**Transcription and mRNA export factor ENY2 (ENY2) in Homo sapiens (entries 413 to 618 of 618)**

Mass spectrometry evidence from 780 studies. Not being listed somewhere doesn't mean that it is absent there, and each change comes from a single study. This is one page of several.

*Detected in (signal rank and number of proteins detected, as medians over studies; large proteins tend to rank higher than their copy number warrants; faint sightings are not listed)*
* HGEK-16 gingival keratinocytes (Homo sapiens with Aggregatibacter aphrophilus)  #2300 of 3300 (1 study)
* nasal epithelium ALI culture (Homo sapiens with Severe acute respiratory syndrome coronavirus 2)  #2600 of 4300 (1 study)
* HGEK-16 gingival keratinocytes (Homo sapiens with Aggregatibacter actinomycetemcomitans)  #2300 of 3300 (1 study)
* LM2 cells  #3500 of 7400 (1 study)
* U937 cells  #3000 of 5400 (6 studies, 780 to 3200)
* ES-2 cells  #2800 of 4800 (1 study)
* iPSC-derived neural cells  #3700 of 8300 (1 study)
* SUM159PT cells  #3000 of 5600 (4 studies, 980 to 4700)
* intestinal epithelial cell monolayers  #3000 of 5500 (1 study)
* patient-derived tumoroids  #3300 of 6600 (1 study)
* SKM-1 cells  #3200 of 6000 (1 study)
* NCI-H1975 cells  #3700 of 7900 (1 study)
* Huh7 cells (Homo sapiens with MERS coronavirus)  #3400 of 6900 (1 study)
* GP2d cells  #3300 of 6200 (1 study)
* LS1034 cells  #3700 of 7900 (1 study)
* high-grade glioma  #2800 of 4600 (1 study)
* MCF7 and T47D cells  #3600 of 7400 (1 study)
* pancreatic neuroendocrine neoplasm  #3500 of 7000 (1 study)
* MDA-MB-231-LM2 cells  #3100 of 5600 (1 study)
* liver  #3100 of 5600 (5 studies, 1100 to 3800)
* HEK293A cells  #2800 of 4400 (1 study)
* AML blasts  #3200 of 5800 (2 studies, 2900 to 3600)
* tumor pericytes  #3200 of 5600 (1 study)
* bronchial epithelial cells (Homo sapiens with Severe acute respiratory syndrome coronavirus 2)  #3100 of 5400 (1 study)
* acute myeloid leukemia cells  #2800 of 4300 (1 study)
* stem cell-derived cardiomyocyte aggregates  #2700 of 4000 (1 study)
* iPSC-derived endothelial cells  #3500 of 6700 (1 study)
* Calu-3 cells (Homo sapiens with Severe acute respiratory syndrome coronavirus 2)  #3700 of 7400 (2 studies, 2900 to 4500)
* right atrium  #3100 of 5200 (1 study)
* subcutaneous adipose tissue  #3000 of 4800 (2 studies, 2200 to 3800)
* N/TERT keratinocytes  #3000 of 4700 (1 study)
* Hs 578T cells  #3300 of 5800 (1 study)
* GAMG cells  #3700 of 7000 (2 studies, 3400 to 3900)
* breast  #3600 of 6600 (2 studies, 3300 to 3800)
* bone marrow mesenchymal stem cells  #3700 of 7100 (1 study)
* dermal lymphatic endothelial cells  #3000 of 4600 (1 study)
* A549 cells (Homo sapiens with Human adenovirus C serotype 5)  #3300 of 5600 (1 study)
* EGI-1 cells  #3400 of 5800 (1 study)
* TEX cells  #3600 of 6800 (1 study)
* MDA-MB-468 cells  #3500 of 6200 (4 studies, 2500 to 3800)
* A549-hACE2 cells  #3600 of 6700 (1 study)
* HFF-1 cells (Homo sapiens with Human betaherpesvirus 5)  #3200 of 5100 (1 study)
* pancreatic cancer cells  #3500 of 6300 (3 studies, 2500 to 3900)
* hepatocytes  #3200 of 5100 (3 studies, 1700 to 3500)
* mammary epithelial and breast cancer cell lines  #2900 of 4300 (1 study)
* PSN1 cells  #4300 of 8900 (1 study)
* KURAMOCHI cells  #3200 of 5100 (1 study)
* vertebra bone marrow  #3300 of 5400 (1 study)
* LM3 cells  #3300 of 5300 (1 study)
* A549-hACE2 cells (Homo sapiens with Severe acute respiratory syndrome coronavirus 2)  #3700 of 6700 (1 study)
* HaCaT cells (Homo sapiens with Human alphaherpesvirus 1)  #3500 of 5800 (1 study)
* NCI-H292 cells  #3500 of 6000 (1 study)
* kidney tubular epithelial cells  #4400 of 9200 (1 study)
* Ewing sarcoma xenograft tumors (Homo sapiens with Mus musculus)  #3400 of 5600 (1 study)
* K029A cells  #3700 of 6300 (1 study)
* OVSAHO cells  #3300 of 5000 (1 study)
* U251 cells  #3800 of 6600 (2 studies, 3200 to 4400)
* esophagus  #3600 of 5800 (3 studies, 1400 to 3800)
* SCaBER cells  #3500 of 5400 (1 study)
* peripheral blood AML blasts  #3500 of 5500 (1 study)
* CD4+ CAR-T cells  #3400 of 5100 (1 study)
* kidney cortex  #3800 of 6200 (1 study)
* IGROV1 cells  #3400 of 5200 (1 study)
* A549 cells (Homo sapiens with Simian adenovirus Y25 with Severe acute respiratory syndrome coronavirus 2)  #3800 of 6400 (1 study)
* kidney tubules  #3400 of 5000 (1 study)
* metastatic pancreatic ductal adenocarcinoma tumor  #4000 of 7000 (1 study)
* bronchial epithelial cells (Homo sapiens with Severe acute respiratory syndrome-related coronavirus)  #3600 of 5400 (1 study)
* Calu-3 cells  #4200 of 7400 (1 study)
* iPSC-derived retinal pigment epithelium  #4300 of 7600 (1 study)
* liver spheroids  #3800 of 5900 (1 study)
* testis  #3800 of 5700 (1 study)
* bronchial epithelial cells  #3700 of 5500 (1 study)
* foreskin fibroblasts  #4800 of 9000 (1 study)
* iPSC-derived microglia  #4200 of 6700 (2 studies, 4100 to 4300)
* HPAC cells  #4000 of 6100 (1 study)
* MRC-5 cells (Homo sapiens with Simian adenovirus Y25 with Severe acute respiratory syndrome coronavirus 2)  #4000 of 5900 (1 study)
* peripheral blood mononuclear cells  #4200 of 6300 (1 study)
* luminal progenitor cells  #4000 of 5800 (1 study)
* fibroblasts (Homo sapiens with human cytomegalovirus)  #4300 of 6600 (1 study)
* fibroblasts (Homo sapiens with Murine respirovirus)  #4500 of 7300 (1 study)
* AsPC-1 cells  #4400 of 6700 (1 study)
* osteoblasts  #4500 of 7100 (1 study)
* valve interstitial cells  #4900 of 7600 (1 study)
* THP-1 macrophages (Homo sapiens with Vaccinia virus)  #4900 of 7200 (1 study)
* liver metastasis  #4900 of 7000 (1 study)
* NALM-6 cells  #5300 of 8100 (1 study)
* D283 Med cells  #6100 of 9600 (1 study)

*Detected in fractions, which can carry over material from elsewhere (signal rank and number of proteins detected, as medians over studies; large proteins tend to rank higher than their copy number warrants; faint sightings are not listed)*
* HEK293 cells, Sarkosyl-soluble fraction  #240 of 3300 (1 study)
* iPSC-derived cardiac fibroblast matrix, decellularized extracellular matrix  #400 of 5700 (1 study)
* MDA-MB-231 cells, nucleus  #470 of 4600 (1 study)
* BLaER1 cells, chromatin  #520 of 4800 (1 study)
* HL-60 cells, nucleus  #360 of 1900 (1 study)
* coronary artery endothelial cells, nucleus  #330 of 1200 (1 study)
* HEK293T cells, gel filtration complex fractions  #420 of 1500 (1 study)
* HEK293 cells, nucleoplasm  #780 of 3700 (2 studies, 640 to 920)
* IMR-90 cells, soluble fraction  #1100 of 7100 (1 study)
* KBM-7 cells, chromatin  #780 of 3200 (1 study)
* NB-EBC1 cells, plasma membrane  #1100 of 5000 (1 study)
* MDA-MB-231 cells, cytosol  #1200 of 4200 (1 study)
* U2OS cells, chromatin  #1200 of 4400 (2 studies, 790 to 1600)
* foreskin fibroblasts, nucleus  #1200 of 4500 (1 study)
* naive pluripotent stem cells, chromatin  #1500 of 5600 (1 study)
* engineered vascular tissue, soluble extract  #2000 of 8100 (1 study)

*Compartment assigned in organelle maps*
* nucleus  U2OS cells, iNeurons
* chromatin  A549 cells

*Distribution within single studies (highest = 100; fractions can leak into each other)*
* MCF7 cells 100, T47D cells 94, CAL-51 cells 84, HCC1419 cells 77, down to BT-20 cells 58
* embryonic stem cells 100, embryoid bodies 78, foreskin fibroblasts 45
* embryonic stem cells 100, embryoid bodies 64, foreskin fibroblasts 56
* OCI-AML2 cells 100, SD-1 cells 97, OCI-AML5 cells 89, RS4;11 cells 86, down to U-937 cells 46
* COR-L24 cells 100, KYSE-270 cells 60, TT cells 56, SU.86.86 cells 48
* Hep3B cells 100, PH5CH hepatocytes 77, HuH-1 cells 73, HepG2 cells 71, down to SNU-387 cells 29
* MCF7 cells 100, K562 cells 64, LPS141 cells 53, SK-MEL-147 cells 48, down to NCI-H1975 cells 29
* Panc 10.05 cells 100, SW1990 cells 73, MIA PaCa-2 cells 72, PANC-1 cells 66, down to AsPC-1 cells 27
* Hep3B cells 100, PH5CH cells 77, HuH-1 cells 74, HepG2 cells 71, down to SNU-387 cells 28

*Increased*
* 3D culture vs 2D adherent culture, control shGFP cells — human A673 Ewing sarcoma cells — 1.4× (n=3)
* SARS-CoV-2 infection vs mock — primary human brain astrocytes cultured from healthy cortical tissue — 1.7× (n=3)
* HIV-1 and SARS-CoV-2 co-infection vs mock — primary human brain astrocytes cultured from healthy cortical tissue — 1.6× (n=3)
* SARS-CoV-2 infection vs mock, both vehicle-treated — primary normal human bronchial epithelial cells (NHBE) grown in culture — 1.8× (n=6)
* BT-549 triple-negative breast cancer cells vs non-tumorigenic MCF-10A cells — human BT-549 breast cancer cells vs human MCF-10A breast epithelial cells — 3.1× (n=9)
* FBL knockdown vs scrambled control, 48 h — cultured human cells — 1.6× (n=3)
* AAV5 triple transfection (72 h) vs mock transfection — human FreeStyle 293-F (HEK293) suspension cells — 1.7× (n=3)
* MERS-CoV infection (24 h) vs mock — human Huh7 hepatoma cells — 1.5× (n=3)
* iPSC 201B7 vs parental dermal fibroblasts — human induced pluripotent stem cells 201B7 vs human dermal fibroblasts HDF1388 in culture — 2.4× (n=3)
* pro-fibrotic conditions (no bFGF, higher seeding density) vs control (bFGF) — decellularized extracellular matrix deposited by iPSC-derived cardiac fibroblasts — 2.2× (n=3)
* chronic BRAF-inhibitor resistant vs parental, both DMSO-treated — human K029A melanoma cells — 1.5× (n=3)
* MDA-MB-231 triple-negative breast cancer cells vs non-tumorigenic MCF-10A cells — human MDA-MB-231 breast cancer cells vs human MCF-10A breast epithelial cells — 7.1× (n=9)
* acinar cell carcinoma vs normal — formalin-fixed paraffin-embedded pancreas tissue from people — 1.9× (n=9)
* pancreatoblastoma vs normal — formalin-fixed paraffin-embedded pancreas tissue from people — 2.7× (n=9)
* 10 µM TBBPS vs DMSO (8 days) — in vitro differentiated human SGBS adipocytes — 1.7× (n=4)
* synovial sarcoma vs undifferentiated pleomorphic sarcoma — formalin-fixed paraffin-embedded soft tissue sarcoma tumours from patients — 1.7× (n=8)
* H2O2 (60 min) vs untreated — chromatin fraction of human U2OS cells — 2.2× (n=4)

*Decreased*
* prototypic OROV BeAn infection vs mock — brain organoids derived from human induced pluripotent stem cells — 1.8× (n=3)
* novel reassortant OROV infection vs mock — brain organoids derived from human induced pluripotent stem cells — 1.6× (n=3)
* tazemetostat vs DMSO, wild-type HIV-1 infection — human CD4+ T cells infected in vitro with wild-type HIV-1 — 1.6× (n=6)
* day 70 vs day 0 of differentiation — human cerebral organoids derived from stem cells — 1.4× (n=4)
* day 120 vs day 0 of differentiation — human cerebral organoids derived from stem cells — 1.6× (n=4)
* doxycycline-induced EWSR1-ERG knockdown vs untreated — human CHLA-25 Ewing sarcoma cells with doxycycline-inducible EWSR1-ERG shRNA — 2.1× (n=3)
* cortical organoids (BrainPhys medium) vs undifferentiated iPSCs — 10-week cortical organoids differentiated from human induced pluripotent stem cells vs human induced pluripotent stem cells (UCLiOO017-A-1 line) — 3.9× (n=3)
* embryoid body differentiation vs undifferentiated stem cells — embryoid bodies differentiated from human HS980 embryonic stem cells vs human HS980 embryonic stem cells — 1.6× (n=3)
* Barrett's esophagus vs normal esophagus — esophageal biopsies from humans — 2× (n=5)
* doxycycline-induced EWSR1-FLI1 knockdown vs untreated — human EW-1 Ewing sarcoma cells with doxycycline-inducible EWSR1-FLI1 shRNA — 1.6× (n=3)
* Alzheimer's disease (Braak 4-6) vs non-demented controls (Braak 0-3) — frontal cortex tissue homogenates from human donors — 1.5× (n=30)
* HSV-1 infection 36 h vs 0 h — human gingival fibroblasts cultured in vitro — 1.6× (n=3)
* HSV-1 infection 48 h vs 0 h — human gingival fibroblasts cultured in vitro — 1.5× (n=3)
* HSV-1 infection 72 h vs 0 h — human gingival fibroblasts cultured in vitro — 1.7× (n=3)
* BI03058451 (1 µM, 24 h) vs DMSO — human HEK293 cells — 1.3× (n=3)
* DMAC1 knockout vs wild type — human HEK293T cells — 1.6× (n=3)
* NDUFB10 knockout vs wild type — human HEK293T cells — 2.2× (n=3)
* MG132 vs DMSO in cysteine-free medium — human HEK293T cells — 1.8× (n=4)
* day 12 of HC3X differentiation vs day 0 undifferentiated — human induced pluripotent stem cells undergoing hepatogenic differentiation — 1.9× (n=4)
* day 20 of HC3X differentiation vs day 0 undifferentiated — human induced pluripotent stem cells undergoing hepatogenic differentiation — 3.6× (n=4)
* HK83 Δtle5 Δglh vs wild-type HK83, both with A. actinomycetemcomitans JP2 — immortalized human gingival keratinocyte HGEK-16 cells — 1.8× (n=6)
* induced hepatocytes vs iPSCs, both control — induced hepatocytes differentiated from human iPSCs in culture vs human induced pluripotent stem cells — 1.8× (n=5)
* Ngn2-induced neurons (18 days) vs hiPSCs — human hiPSC-derived Ngn2-induced neurons vs human hiPSCs — 4× (n=2)
* day 1 vs day 0 of neuronal differentiation — H9 human embryonic stem cells differentiating into induced neurons by NGN2 induction — 2.1× (n=2)
* day 2 vs day 0 of neuronal differentiation — H9 human embryonic stem cells differentiating into induced neurons by NGN2 induction — 2.5× (n=2)
* day 4 vs day 0 of neuronal differentiation — H9 human embryonic stem cells differentiating into induced neurons by NGN2 induction — 3.1× (n=2)
* day 6 vs day 0 of neuronal differentiation — H9 human embryonic stem cells differentiating into induced neurons by NGN2 induction — 3.1× (n=2); this study has 3 more such comparisons
* day 15 vs day 9 of differentiation — human iPSC-derived NGN2-induced glial-free excitatory neurons (igNeurons) differentiated from iPSCs — 1.5× (n=3)
* day 40 neurons vs undifferentiated iPSCs — human iPSC-derived NGN2-induced glial-free excitatory neurons (igNeurons) differentiated from iPSCs — 2.1× (n=3)
* FAM134C-GFP rescue vs double knockout without rescue — human H9 embryonic stem cell-derived induced neurons at day 12 of differentiation — 1.3× (n=3)
* day 14 of neuronal induction vs undifferentiated iPSCs — human iPSC-derived cells carrying doxycycline-inducible NGN2, cultured feeder-free — 2.4× (n=3)
* day 60 vs day 5 of maturation, cTnC D65A mutant — human iPSC-derived cardiomyocytes — 4.2× (n=3)
* day 13 of differentiation vs day 0 iPSCs — human Ff-I01 iPSCs differentiated into hepatocyte-like cells in 2D culture — 1.4× (n=3)
* day 17 of differentiation vs day 0 iPSCs — human Ff-I01 iPSCs differentiated into hepatocyte-like cells in 2D culture — 1.8× (n=2)
* day 21 of differentiation vs day 0 iPSCs — human Ff-I01 iPSCs differentiated into hepatocyte-like cells in 2D culture — 2.2× (n=3)
* LIN28A overexpression vs empty vector — human K562 cells stably transduced with a lentiviral vector — 1.3× (n=3)
* 10 nM R1881 vs ethanol vehicle — human LNCaP cells grown in charcoal-stripped serum medium — 1.6× (n=3)
* day 15 of differentiation vs day 0, wild type — human LUHMES cells differentiated towards neurons in culture — 1.8× (n=3)
* co-culture with neural progenitor cells vs spheroids alone — human MCF-7 breast cancer cells FACS-sorted from 3D spheroids — 1.4× (n=4)
* tamoxifen-resistant (TAMR) vs parental, both serum-starved and unstimulated — human MCF7 breast cancer cells — 1.5× (n=3)
* palbociclib (7 days) vs DMSO, in serum-containing medium — human MDA-MB-231 breast cancer cells — 1.8× (n=2)
* palbociclib (7 days) vs DMSO, serum-free medium for the last 24 h — human MDA-MB-231 breast cancer cells — 1.4× (n=3)
* Melbourne Medium vs conventional DMEM, both in 2D culture — human MDA-MB-231 breast cancer cells — quantified only in 2D conventional (n=4)
* compound T (48 h) vs DMSO — human NCI-H660 cells — 1.6× (n=3)
* day 120 vs day 40 in hSYN1::dTomato+ neurons — hSYN1::dTomato-positive cells FACS-sorted from telencephalic organoids grown from human H9 dual reporter stem cells — 1.3× (n=3)
* day 59 duct-like organoids vs day 13 pancreatic progenitors — pancreatic cells differentiated in vitro from human embryonic stem cell line HUES8 — 1.5× (n=3)
* compound T (48 h) vs DMSO — human PC3 cells — 1.7× (n=3)
* day 8 vs day 0 of neuronal induction, 2D culture — human ReNcell neural stem cells differentiated into neurons — 1.6× (n=2)
* day 18 vs day 0 of neuronal induction, 2D culture — human ReNcell neural stem cells differentiated into neurons — 1.9× (n=2)
* day 8 vs day 0 of neuronal induction, 3D culture — human ReNcell neural stem cells differentiated into neurons — 1.5× (n=2)
* day 18 vs day 0 of neuronal induction, 3D culture — human ReNcell neural stem cells differentiated into neurons — 2.5× (n=2)
* KSFM vs MEM culture medium in RWPE-1 cells — human RWPE-1 benign prostate epithelial cells — 1.6× (n=3)
* day 60 vs day 40 — intact dorsal forebrain-enriched telencephalic organoids grown from human H9 embryonic stem cells — 1.5× (n=3)
* day 90 vs day 60 — intact dorsal forebrain-enriched telencephalic organoids grown from human H9 embryonic stem cells — 1.4× (n=3)
* etoposide-resistant WERI-ETOR vs parental WERI-RB1 — human WERI-RB1 retinoblastoma cells — 1.8× (n=5)

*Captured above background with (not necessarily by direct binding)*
* BirA*-TLK2 pull-down vs BirA* alone — streptavidin pull-downs of biotinylated proteins from human AD-293 cells transiently expressing BirA* fusions, grown with biotin — 2.7× (n=9)
* full-length HA-NS1 (PR8, S103/I106, G184) pull-down vs untransfected control — anti-HA pull-downs from human HEK293T cells — 10× (n=4)
* full-length HA-NS1 (F103/M106, G184) pull-down vs untransfected control — anti-HA pull-downs from human HEK293T cells — 20× (n=4)
* HA-FBXO31(ΔF-box, D334N) pull-down vs no-bait control, untreated cells — anti-HA pull-downs from FBXO31-knockout human HEK293T cells expressing HA-FBXO31(ΔF-box, D334N) vs FBXO31-knockout human HEK293T cells without HA-tagged bait, anti-HA pull-downs — 2.7× (n=3)
* probe BG135 pull-down vs control beads — streptavidin bead pull-downs from lysate of human INA-6 myeloma cells — quantified only in probe BG135 (n=3)
* probe BG137 pull-down vs control beads — streptavidin bead pull-downs from lysate of human INA-6 myeloma cells — 10× (n=3)
* DDR1 pY484 phosphopeptide pull-down vs blocked beads — pull-downs from a mixed lysate of human Jurkat, MCF-7, MV4-11 and SK-N-BE2 cells — 2.2× (n=14, technical repeats)
* CXXC1 pull-down vs IgG control — anti-IgG, anti-CXXC1 and anti-SETD1 immunoprecipitations from human multiple myeloma cells — 4.9× (n=4)

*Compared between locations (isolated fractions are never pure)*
* primary adipocytes vs stromal vascular fraction — Homo sapiens — 1.5× lower (n=7)
* nucleus vs cytosol, resting cells — Homo sapiens CD4+ T cells — 2× higher (n=3)
* nucleus vs cytoplasm in mock-infected cells — Homo sapiens cultured cells — 3.2× higher (n=4)
* foreskin fibroblasts vs H9 embryonic stem cells — Homo sapiens — 2.1× lower (n=3)
* foreskin fibroblasts vs HS980 embryonic stem cells — Homo sapiens — 1.8× lower (n=3)
* nuclear vs cytoplasmic fraction, mock-infected — Homo sapiens foreskin fibroblasts — 5× higher (n=3)
* 100,000 g pellet vs 10,000 g pellet — extracellular vesicles from conditioned medium of human Jurkat cells — 2.1× lower (n=3)

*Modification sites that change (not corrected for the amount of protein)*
* K36 acetylation (Q9NPA8): HDAC3 knockout with catalytically inactive HDAC3 vs wild type — human HAP1 cells — 1.4× higher (n=3)
* K5 acetylation (Q9NPA8): MS-275 (3 µM, 6 h) vs untreated — human HAP1 cells — 1.6× higher (n=3)
* K5 acetylation (Q9NPA8): MS-275 (3 µM, 24 h) vs untreated — human HAP1 cells — 1.8× higher (n=3)
* K5 acetylation (Q9NPA8): HDAC3 knockout with catalytically inactive HDAC3 vs wild type — human HAP1 cells — 1.6× higher (n=3)
* S100 phosphorylation (Q9NPA8): 30 min anti-IgM stimulation vs unstimulated, both with DMSO solvent — human BL-2 Burkitt lymphoma cells — 1.6× higher (n=2)